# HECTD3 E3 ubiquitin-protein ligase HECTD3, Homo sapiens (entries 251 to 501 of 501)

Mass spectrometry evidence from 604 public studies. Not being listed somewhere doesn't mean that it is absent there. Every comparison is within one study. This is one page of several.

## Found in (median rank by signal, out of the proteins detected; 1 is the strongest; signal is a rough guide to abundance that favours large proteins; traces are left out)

lung adenocarcinoma cells; no. 3500 of 7100 (2 studies, 3400 to 3700)
MCF-7 cells; no. 3500 of 7000 (14 studies, middle half 3100 to 3900)
liver; no. 3000 of 5100 (8 studies, middle half 2400 to 3900)
pancreatic duct-like organoids; no. 2600 of 3900 (1 study)
Jurkat cells; no. 3400 of 6700 (12 studies, middle half 2600 to 4200)
perirhinal cortex; no. 2900 of 4900 (1 study)
leukemic stem/progenitor cells; no. 3700 of 7800 (1 study)
lung tumor; no. 3100 of 5300 (2 studies, 1300 to 4800)
renal proximal tubular epithelial cells; no. 3700 of 7500 (1 study)
coronary artery smooth muscle cells; no. 2600 of 3800 (1 study)
DLD-1 cells; no. 3700 of 7800 (4 studies, 3200 to 5100)
KM12C cells; no. 3500 of 6800 (1 study)
monocyte-derived mature dendritic cells (Homo sapiens with Human alphaherpesvirus 2); no. 2600 of 3800 (1 study)
brain; no. 3000 of 5100 (3 studies, 3000 to 3500)
HEK293T cells; no. 3600 of 7100 (20 studies, middle half 3100 to 4200)
tonsil; no. 3000 of 5000 (1 study)
MCF10A cells; no. 3600 of 7300 (4 studies, 3100 to 4000)
fibroblasts; no. 3600 of 7300 (3 studies, 2200 to 5200)
U-87 MG cells; no. 3700 of 7400 (3 studies, 1200 to 3900)
substantia nigra; no. 3000 of 5000 (2 studies)
HFFF-TERT fibroblasts (Homo sapiens with human cytomegalovirus); no. 3200 of 5800 (1 study)
iPSC-derived neural cells; no. 3900 of 8300 (1 study)
HT-29 cells; no. 3900 of 8300 (4 studies, 3300 to 4200)
OCI-AML3 cells; no. 2900 of 4500 (2 studies, 1900 to 3800)
MDA-MB-231-LM2 cells; no. 3200 of 5600 (1 study)
MV4-11 cells; no. 3600 of 7000 (4 studies, 3300 to 4000)
Hs 578T cells; no. 3200 of 5600 (2 studies, 2500 to 4000)
SNU-C5 cells; no. 3900 of 8000 (1 study)
Ramos cells; no. 3500 of 6700 (2 studies, 3300 to 3800)
WaGa cells (Homo sapiens with Merkel cell polyomavirus); no. 2700 of 4000 (1 study)
SNU-C5 cells (Homo sapiens with Escherichia coli); no. 4100 of 9100 (1 study)
cancer cell lines; no. 3600 of 6900 (2 studies, 3400 to 3800)
TIG-3 cells; no. 3600 of 6700 (1 study)
HL-60 cells; no. 3300 of 5600 (2 studies, 2900 to 3600)
U1 cells (Homo sapiens with Human immunodeficiency virus 1); no. 3500 of 6400 (1 study)
CD4+CCR6+ T cells; no. 3100 of 5000 (1 study)
dental pulp stem cells; no. 2900 of 4400 (1 study)
mobilized peripheral blood CD34+ cells; no. 4000 of 8300 (1 study)
skin tumor; no. 3500 of 6500 (1 study)
SNU-423 cells; no. 3600 of 6600 (1 study)
peripheral blood AML blasts; no. 3300 of 5500 (1 study)
A375 cells; no. 3600 of 6800 (7 studies, 3200 to 3900)
head and neck squamous cell carcinoma tumor; no. 4200 of 9200 (1 study)
U937 cells; no. 3500 of 6400 (3 studies, 2800 to 3600)
iPSC-derived neuronal cells; no. 3900 of 7600 (1 study)
temporal cortex; no. 3200 of 5300 (1 study)
Hep3B2.1-7 cells; no. 3600 of 6600 (1 study)
MOLM-13 cells; no. 3900 of 7600 (2 studies, 3800 to 4000)
BT-474 cells; no. 3400 of 5800 (4 studies, 3100 to 4100)
iPSC-derived retinal pigment epithelium; no. 3900 of 7600 (1 study)
liver metastasis; no. 3800 of 7000 (1 study)
MOLT-4 cells; no. 3200 of 5000 (1 study)
liver spheroids; no. 3500 of 5900 (1 study)
transplanted colon organoids; no. 3100 of 4700 (1 study)
HAP1 cells; no. 3800 of 7100 (8 studies, middle half 3400 to 4300)
umbilical vein endothelial cells; no. 3500 of 5900 (3 studies, 3000 to 3600)
colorectal cancer organoids; no. 3600 of 6300 (2 studies, 3400 to 3800)
lung microvascular endothelial cells; no. 3100 of 4600 (1 study)
SW620 cells; no. 3800 of 6800 (3 studies, 3500 to 3800)
HCT116 cells; no. 4100 of 7800 (7 studies, 2900 to 5600)
SUM159PT cells; no. 3600 of 6000 (4 studies, 2900 to 4000)
esophagus; no. 3500 of 5900 (2 studies, 3200 to 3800)
THP-1 cells; no. 3600 of 6000 (8 studies, middle half 2300 to 3900)
iPSC-derived cardiomyocytes; no. 3700 of 6500 (3 studies, 3500 to 6000)
dentate gyrus; no. 3200 of 4900 (1 study)
OCI-AML2 cells; no. 3300 of 5200 (2 studies, 2800 to 3900)
MEG-01 cells; no. 4000 of 7300 (2 studies, 3900 to 4100)
LPS141 cells; no. 3800 of 6600 (1 study)
H1299 cells; no. 4000 of 7500 (2 studies, 3900 to 4200)
HBEC3-KT cells; no. 3200 of 4600 (1 study)
urothelial cells; no. 4000 of 7500 (1 study)
Burkitt lymphoma tumor; no. 3200 of 4900 (1 study)
peripheral blood leukemia cells; no. 3500 of 5600 (3 studies, 3300 to 3600)
Huh7 cells (Homo sapiens with Severe acute respiratory syndrome coronavirus 2); no. 4100 of 7600 (1 study)
urothelial cells (Homo sapiens with BK polyomavirus); no. 4100 of 7500 (1 study)
NCI-H292 cells; no. 3600 of 6000 (1 study)
DU145 cells; no. 3600 of 6000 (1 study)
SW480 cells; no. 4000 of 7400 (6 studies, 3500 to 4500)
low-grade serous ovarian carcinoma cell lines; no. 3500 of 5500 (1 study)
K562 cells; no. 4000 of 7100 (13 studies, middle half 3300 to 4500)
iPSC-derived endothelial cells; no. 3900 of 6700 (1 study)
U2OS cells; no. 4100 of 7400 (9 studies, middle half 3800 to 4400)
A549 cells (Homo sapiens with Influenza A virus); no. 4400 of 8600 (3 studies, 2800 to 4600)
AML cells; no. 3600 of 5800 (4 studies, 3000 to 4300)
TT cells; no. 4300 of 8100 (1 study)
granulosa cells; no. 3400 of 5200 (2 studies, 2900 to 4000)
embryoid bodies; no. 4100 of 7200 (1 study)
LS1034 cells; no. 4200 of 7900 (1 study)
IMR-90 cells; no. 4100 of 7500 (1 study)
iPSC-derived astrocytes; no. 4000 of 6900 (2 studies, 3500 to 4500)
metastatic pancreatic ductal adenocarcinoma tumor; no. 4000 of 7000 (1 study)
A375R cells; no. 3600 of 5600 (1 study)
mesangial cells; no. 4000 of 6800 (1 study)
HPAC cells; no. 3800 of 6100 (1 study)
embryonic stem cells; no. 4600 of 9000 (3 studies, 4400 to 6000)
ovarian tumor; no. 4100 of 7300 (3 studies, 2800 to 5000)
trophectoderm-like cells; no. 4500 of 8600 (1 study)
pelvis; no. 3600 of 5400 (1 study)
hTERT RPE-1 cells; no. 4300 of 7800 (2 studies, 3400 to 5200)
AC16 cells; no. 3900 of 6500 (2 studies, 3700 to 4100)
gingival fibroblasts (Homo sapiens with Human alphaherpesvirus 1); no. 3500 of 5200 (1 study)
bronchial epithelial cells (Homo sapiens with Severe acute respiratory syndrome-related coronavirus); no. 3600 of 5400 (1 study)
THP-1 cells (Homo sapiens with Semliki Forest virus); no. 3400 of 4900 (1 study)
CD4+ CAR-T cells; no. 3500 of 5100 (1 study)
vertebra; no. 3700 of 5700 (1 study)
A2780 cells; no. 4300 of 7600 (2 studies, 4200 to 4300)
bronchial epithelial cells; no. 3600 of 5500 (1 study)
HEL cells; no. 3700 of 5500 (1 study)
UT-7 cells; no. 3800 of 5900 (1 study)
MIA PaCa-2 cells; no. 4100 of 7000 (3 studies, 2800 to 4200)
PNT1A cells; no. 3600 of 5300 (1 study)
bronchial epithelial cells (Homo sapiens with Severe acute respiratory syndrome coronavirus 2); no. 3600 of 5400 (1 study)
hESC-derived organoids; no. 4200 of 7200 (1 study)
cerebral organoids; no. 4400 of 7500 (3 studies, 3200 to 4700)
T-ALL cells; no. 4300 of 7500 (1 study)
cholangiocytes; no. 4400 of 7500 (1 study)
SK-MEL-2 cells; no. 4100 of 6600 (1 study)
myocardium; no. 3900 of 6000 (1 study)
EOL-1 cells; no. 3900 of 5900 (1 study)
induced pluripotent stem cells; no. 4500 of 7800 (9 studies, middle half 4400 to 5200)
iPSC-derived dopaminergic neurons; no. 4800 of 8800 (1 study)
22Rv1 cells; no. 4200 of 6600 (2 studies)
HepG2 cells; no. 4600 of 8200 (9 studies, middle half 4000 to 4800)
GSC456 glioblastoma stem cells; no. 4300 of 7000 (1 study)
valve interstitial cells; no. 4500 of 7600 (1 study)
Calu-3 cells (Homo sapiens with Severe acute respiratory syndrome coronavirus 2); no. 4500 of 7400 (1 study)
ML-2 cells; no. 4000 of 5800 (1 study)
SD-1 cells; no. 4000 of 5700 (1 study)
differentiated neural progenitor cells; no. 4100 of 5900 (1 study)
HEL92.1.7 cells; no. 4000 of 5800 (1 study)
hippocampal graft (Homo sapiens with Mus musculus); no. 4700 of 7600 (1 study)
KM12SM cells; no. 4400 of 6700 (1 study)
KYSE-270 cells; no. 4900 of 8300 (1 study)
SK-N-BE(2) cells; no. 4700 of 7600 (1 study)
2-cell embryo; no. 4200 of 6100 (1 study)
KG-1 cells; no. 4200 of 6000 (1 study)
KM12 cells; no. 4500 of 6700 (1 study)
NCI-H1975 cells; no. 4900 of 7900 (1 study)
tumor; no. 4300 of 6200 (1 study)
A549 cells (Homo sapiens with Simian adenovirus Y25 with Severe acute respiratory syndrome coronavirus 2); no. 4400 of 6400 (1 study)
NCI-H1568 cells; no. 4700 of 7200 (1 study)
fibroblasts (Homo sapiens with Human betaherpesvirus 5); no. 4600 of 6900 (1 study)
H441 cells; no. 4800 of 7600 (1 study)
iPSC-derived astrocytes (Homo sapiens with JC polyomavirus); no. 4800 of 7600 (1 study)
cardiac organoids; no. 4500 of 6600 (1 study)
PSN1 cells; no. 5200 of 8900 (1 study)
PANC-1 cells; no. 4900 of 7800 (3 studies, 1700 to 5000)
thoracic aorta; no. 4800 of 6800 (1 study)
Caco-2 cells (Homo sapiens with Severe acute respiratory syndrome coronavirus 2); no. 5000 of 7400 (1 study)
BLM cells; no. 5200 of 7700 (1 study)
neural stem cells; no. 5400 of 8400 (2 studies, 4600 to 6200)
gastric cancer cell lines; no. 5100 of 7500 (1 study)
SK-MEL-147 cells; no. 5400 of 8000 (1 study)
HMy2.C1R cells; no. 5300 of 7700 (1 study)

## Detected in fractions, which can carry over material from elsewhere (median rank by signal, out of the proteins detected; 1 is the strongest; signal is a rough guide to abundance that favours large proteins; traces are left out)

breast fibroblasts, extracellular vesicles; no. 150 of 1100 (1 study)
NB-EBC1 cells, plasma membrane; no. 1500 of 5000 (1 study)
fibroblasts, cytosol (Homo sapiens with Murine respirovirus); no. 1700 of 5900 (1 study)
fibroblasts, cytosol; no. 1700 of 6100 (1 study)

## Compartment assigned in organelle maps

cytosol; NCI-H1975 cells, NCI-H2009 cells, NCI-H727 cells, HEK293 cells, iNeurons
cytosol, including cytoskeleton; HCC827 cells, MCF7 cells, NCI-H322 cells

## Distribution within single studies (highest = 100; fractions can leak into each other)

SK-BR-3 cells 100, MCF7 cells 81, BT-549 cells 72, HCC1954 cells 66, down to HCC70 cells 57
foreskin fibroblasts 100, embryoid bodies 70, induced pluripotent stem cells 55
SET-2 cells 100, MV4-11 cells 76, MOLM-13 cells 63, OCI-AML3 cells 61, down to KG-1a cells 27
COG-LL-394h cells 100, TALL-104 cells 95, Kasumi-10 cells 85, NALM-16 cells 77, down to NALL-1 cells 45
COR-L24 cells 100, TT cells 59, KYSE-270 cells 40, SU.86.86 cells 2
HUVEC 100, iPSC-derived endothelial cells 41, induced pluripotent stem cells 16
SNU-387 cells 100, HLF cells 85, PH5CH hepatocytes 75, HuH-1 cells 74, down to SNU-182 cells 25
SW1990 cells 100, HPAC cells 30, MIA PaCa-2 cells 19, PANC-1 cells 11, down to Panc 10.05 cells 1
SNU-387 cells 100, PH5CH-LTm cells 84, HLF cells 84, HuH-1 cells 74, down to SNU-182 cells 25
MOLM-16 cells 100, NOMO-1 cells 40, K562 cells 32
fractions of HEK293T cells: SEC61b-positive ER membrane vesicles 100, microsomes 24, whole 14
fractions of MDA-MB-231 cells: small extracellular vesicles 100, blebbisomes 33, large extracellular vesicles 30, motile vesicles 27

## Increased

SARS-CoV-2 infection (24 h) vs mock — human Calu-3 cells — 1.6× (n=3)
hESC-macrophage engraftment vs no macrophages, day 3 — engineered cardiac microtissues from human embryonic stem cell-derived cardiomyocytes and fibroblasts — 2.3× (n=7)
differentiated cells vs stem cells — differentiated epithelial cells of human colon organoids grown in vitro vs stem cells of human colon organoids grown in vitro — 1.9× (n=3)
cortical organoids (IDMA medium) vs undifferentiated iPSCs — 10-week cortical organoids differentiated from human induced pluripotent stem cells vs human induced pluripotent stem cells (UCLiOO017-A-1 line) — 3.1× (n=3)
cortical organoids (BrainPhys medium) vs undifferentiated iPSCs — 10-week cortical organoids differentiated from human induced pluripotent stem cells vs human induced pluripotent stem cells (UCLiOO017-A-1 line) — 3× (n=3)
TGFB1 (10 ng/mL, 48 h) vs untreated — human HCCLM3 hepatocellular carcinoma cells — 1.5× (n=3)
PNPLA3-I148M vs wild-type PNPLA3, both treated with oleic acid for 16 h — human Hep3B hepatoma cells with endogenous PNPLA3 (HiBiT-tagged) — 1.3× (n=8)
PSTK knockout vs wild type — human HT-1080 cells — 1.7× (n=5)
Ngn2-induced neurons (18 days) vs hiPSCs — human hiPSC-derived Ngn2-induced neurons vs human hiPSCs — 2.2× (n=2)
day 1 vs day 0 of neuronal differentiation — H9 human embryonic stem cells differentiating into induced neurons by NGN2 induction — 1.5× (n=2)
day 2 vs day 0 of neuronal differentiation — H9 human embryonic stem cells differentiating into induced neurons by NGN2 induction — 1.8× (n=2)
day 4 vs day 0 of neuronal differentiation — H9 human embryonic stem cells differentiating into induced neurons by NGN2 induction — 1.5× (n=2)
day 6 vs day 0 of neuronal differentiation — H9 human embryonic stem cells differentiating into induced neurons by NGN2 induction — 1.4× (n=2); this study has 3 more such comparisons
day 7 of neuronal induction vs undifferentiated iPSCs — human iPSC-derived cells carrying doxycycline-inducible NGN2, cultured feeder-free — 2.6× (n=3)
day 14 of neuronal induction vs undifferentiated iPSCs — human iPSC-derived cells carrying doxycycline-inducible NGN2, cultured feeder-free — 2.7× (n=3)
day 60 vs day 5 of maturation, cTnC D65A mutant — human iPSC-derived cardiomyocytes — 3.7× (n=3)
iPSC-derived endothelial cells (day 21) vs undifferentiated iPSCs — human iPSC-derived endothelial cells vs human induced pluripotent stem cells — 2.7× (n=3)
day 17 of differentiation vs day 0 — human induced pluripotent stem cells differentiated into keratinocytes in culture — 1.6× (n=5)
day 3 of neuronal differentiation vs undifferentiated iPSCs — human KOLF2.1J iPSCs differentiated into neurons in culture — 1.6× (n=5)
day 7 of neuronal differentiation vs undifferentiated iPSCs — human KOLF2.1J iPSCs differentiated into neurons in culture — 1.7× (n=5)
day 10 of neuronal differentiation vs undifferentiated iPSCs — human KOLF2.1J iPSCs differentiated into neurons in culture — 1.8× (n=5)
day 14 of neuronal differentiation vs undifferentiated iPSCs — human KOLF2.1J iPSCs differentiated into neurons in culture — 1.8× (n=5); this study has 2 more such comparisons
day 5 vs day 0 of doxycycline-induced NGN3 differentiation — human NGN3-inducible iPSC-derived neurons (NGN3m line) differentiated in culture — 1.6× (n=3)
basal-out suspension culture vs Matrigel culture, both in differentiation medium for 6 days — human jejunal enteroids derived from adult stem cells — 2.4× (n=4)
apical-out suspension culture vs Matrigel culture, both in differentiation medium for 6 days — human jejunal enteroids derived from adult stem cells — 4.4× (n=4)
palbociclib (7 days) vs DMSO, in serum-containing medium — human MDA-MB-231 breast cancer cells — 1.4× (n=2)
palbociclib (7 days) vs DMSO, serum-free medium for the last 24 h — human MDA-MB-231 breast cancer cells — 1.3× (n=3)
IGF1 supplementation vs none, day 3 of differentiation — primary human myotubes differentiated in culture from skeletal muscle myoblasts in serum-free medium — 3.5× (n=4)
IGF1 supplementation vs none, day 5 of differentiation — primary human myotubes differentiated in culture from skeletal muscle myoblasts in serum-free medium — 2.4× (n=4)
IGF1 supplementation vs none, day 7 of differentiation — primary human myotubes differentiated in culture from skeletal muscle myoblasts in serum-free medium — 2.3× (n=4)
IGF1 supplementation vs none, day 9 of differentiation — primary human myotubes differentiated in culture from skeletal muscle myoblasts in serum-free medium — 2.1× (n=4); this study has 2 more such comparisons
radioresistant OE33R vs parental radiosensitive OE33P — human OE33 oesophageal adenocarcinoma cells — 1.5× (n=4)
PC3 prostate cancer cells vs benign RWPE-1 cells, both in MEM — human PC3 prostate cancer cells vs human RWPE-1 benign prostate epithelial cells — 1.6× (n=3)
day 18 vs day 0 of neuronal induction, 3D culture — human ReNcell neural stem cells differentiated into neurons — 1.5× (n=2)
differentiated vs undifferentiated, wild type — human SH-SY5Y neuroblastoma cells — 1.7× (n=3)
PMA-differentiated M0 macrophages vs undifferentiated THP-1 monocytes — PMA-differentiated human THP-1 macrophages vs human THP-1 cells — 1.5× (n=3)

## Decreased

CR-1-31-B (10 nM, 36 h) vs DMSO — human A375 melanoma cells — 1.6× (n=4)
TNFa-mix vs untreated — human Caco-2 cells — 1.7× (n=6)
colorectal cancer tumor vs adjacent normal tissue — colon tissue from colorectal cancer patients — 1.9× (n=45)
colorectal adenocarcinoma vs matched benign colonic mucosa — colorectal adenocarcinoma tissue of colorectal cancer patients vs colonic mucosa of colorectal cancer patients — 1.7× (n=15)
STIL vs FOXJ1-negative epithelium — laser-microdissected epithelial cells from human fallopian tube lesions and high-grade serous carcinoma — 1.7× (n=8)
hypoxia (1% O2, 1 week) vs normoxia (21% O2) — human HEK293 wild-type cells — 1.5× (n=3)
simvastatin (25 µM, 48 h) vs vehicle control — human HepG2 cells — quantified only in control (n=3, technical repeats)
MVA infection with cytosine arabinoside (18 h) vs mock-infected — human HFFF-TERT telomerase-immortalised foreskin fibroblasts — 1.4× (n=2)
iPSC 201B7 vs parental dermal fibroblasts — human induced pluripotent stem cells 201B7 vs human dermal fibroblasts HDF1388 in culture — 2.4× (n=3)
day 7 of differentiation vs day 0 iPSCs — human Ff-I01 iPSCs differentiated into hepatocyte-like cells in 2D culture — 1.6× (n=3)
chronic BRAF-inhibitor resistant vs parental, both DMSO-treated — human K029A melanoma cells — 1.3× (n=3)
FGF2 (24 h) vs control — human MCF-7 breast cancer cells — 1.5× (n=3)
FGF4 (24 h) vs control — human MCF-7 breast cancer cells — 1.6× (n=3)
CAF-induced MDSC vs immature dendritic cells — monocyte-derived myeloid cells from healthy human blood donors — 1.5× (n=3)
500 nM brequinar (7 days) vs DMSO — human PaTu-8902 pancreatic cancer cells — 1.4× (n=3)
5 uM brequinar (7 days) vs DMSO — human PaTu-8902 pancreatic cancer cells — 1.3× (n=3)
MVA infection (12 h) vs mock-infected (12 h) — PMA-differentiated human THP-1 macrophages — 1.8× (n=2)
MVA infection with cytosine arabinoside (12 h) vs mock-infected (12 h) — PMA-differentiated human THP-1 macrophages — 1.7× (n=2)
CPSF6 knockdown vs non-silencing control, both at 37 °C — human U-2 OS osteosarcoma cells — 1.6× (n=4)
32 °C vs 37 °C in non-silencing control cells — human U-2 OS osteosarcoma cells — 1.5× (n=4)

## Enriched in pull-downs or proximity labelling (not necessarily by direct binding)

3xFLAG-AMBRA1 pull-down vs 3xFLAG alone — anti-FLAG pull-downs from human BT-12 atypical teratoid rhabdoid tumor cells — 5.7× (n=5)
3xFLAG-AMBRA1 pull-down vs 3xFLAG alone — anti-FLAG pull-downs from human BT-16 atypical teratoid rhabdoid tumor cells — quantified only in BT16 AMBRA1 (n=5)
3xFLAG-AMBRA1 pull-down vs 3xFLAG alone, both with pevonedistat — anti-FLAG pull-downs from human BT-16 atypical teratoid rhabdoid tumor cells — 2.2× (n=5)
3xFLAG-AMBRA1 pull-down vs 3xFLAG alone — anti-FLAG pull-downs from human CHLA-266 atypical teratoid rhabdoid tumor cells — quantified only in CHLA266 AMBRA1 (n=5)
IL-23alpha co-IP vs empty vector, both UV-irradiated — co-immunoprecipitates from transfected human cells — 14× (n=3)
APEX2-ULK1 vs APEX2 alone, both with non-targeting siRNA — APEX2 proximity-labelling streptavidin pull-downs from human HEK293 Flp-In T-REx cells — 4.7× (n=3)
APEX2-ULK1 vs APEX2 alone, both with FIP200 siRNA — APEX2 proximity-labelling streptavidin pull-downs from human HEK293 Flp-In T-REx cells — 2.7× (n=3)
TwinStrep-AMPK alpha1 pull-down vs vector control pull-down — Strep affinity pull-downs from human HEK293T cells — quantified only in AMPK alpha1 bait (n=3)
Strep-tagged ubiquitin pull-down vs empty beads — Strep-Tactin pull-downs from human HEK293T whole cell extract — 6.9× (n=3)
Af1521 beads vs empty beads, with wild-type PARP14 expressed — Af1521 macrodomain pull-downs from human HEK293T cells expressing YFP-PARP14 vs empty control-bead pull-downs from human HEK293T cells expressing YFP-PARP14 — quantified only in WT Af1521 (n=5, technical repeats)
wild-type ZFP36L1-APEX2 pull-down vs GFP-APEX2 control — streptavidin pull-downs of APEX2-labelled proteins from human HEK293T cells expressing APEX2 fusion constructs — 2.7× (n=3)
TwinStrep-CCT3 pull-down vs mock translation — StrepTactin pull-downs from in vitro translation reactions in rabbit reticulocyte lysate — quantified only in CCT3 bait (n=3)
TwinStrep-CCT3 vs 3xFLAG-CCT3, StrepTactin pull-downs — StrepTactin pull-downs from in vitro translation reactions in rabbit reticulocyte lysate — quantified only in CCT3 bait (n=3)
APEX2-ULK1 wild type vs APEX2 alone, both tethered to mitochondria — APEX2 proximity-labelling streptavidin pull-downs from human U2OS Flp-In T-REx cells expressing mitochondria-anchored FRB-FIS1 — 3.9× (n=3)

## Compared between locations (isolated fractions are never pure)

nucleus vs cytosol, resting cells — Homo sapiens CD4+ T cells — 4.4× lower (n=3)
membrane/organelle fraction vs cytosol, resting cells — Homo sapiens CD4+ T cells — 2.9× lower (n=3)
fibroblasts vs iPSCs — Homo sapiens — 1.8× higher (n=3)
foreskin fibroblasts vs H9 embryonic stem cells — Homo sapiens — 1.4× higher (n=3)
HepG2 cells vs PH5CH hepatocytes — Homo sapiens — 1.8× lower (n=3)
HUVECs vs iPSCs — Homo sapiens — 6.1× higher (n=3)
hiPS cells vs HEK293 cells, both carrying inducible KRAB-dCas9 — Homo sapiens — 3.1× lower (n=3)
MoVes vs small EVs — extracellular vesicles from human MDA-MB-231 breast cancer cells — 3.6× lower (n=3)
RKO cells vs iPSCs — Homo sapiens — 1.4× higher (n=3)